ARF4 – ADP ribosylation factor 4 in Canis lupus [A0A5F4CC82]

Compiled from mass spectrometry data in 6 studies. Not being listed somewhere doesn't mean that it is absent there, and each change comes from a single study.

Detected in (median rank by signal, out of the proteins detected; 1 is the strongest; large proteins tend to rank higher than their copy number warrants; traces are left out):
endothelial colony-forming cells | no. 110 of 7200 (1 study)
SI-6 cells (Canis lupus familiaris with Influenza A virus) | no. 530 of 1300 (1 study)
MDCK cells (Canis lupus familiaris with Influenza A virus) | no. 550 of 1300 (1 study)
mammary tumor | no. 1100 of 2000 (1 study)

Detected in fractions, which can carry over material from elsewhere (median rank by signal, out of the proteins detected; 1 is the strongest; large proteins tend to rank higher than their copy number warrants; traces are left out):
distal colon, mucus | no. 180 of 3600 (1 study)
jejunum, mucus | no. 190 of 3500 (1 study)
proximal colon, mucus | no. 190 of 3200 (1 study)
duodenum, mucus | no. 230 of 3300 (1 study)
dog uterine stromal cells, extracellular vesicles | no. 190 of 2200 (1 study)
cecum, mucus | no. 220 of 2700 (1 study)
ileum, mucus | no. 240 of 3100 (1 study)
cerebrospinal fluid, extracellular vesicles | no. 360 of 1300 (1 study)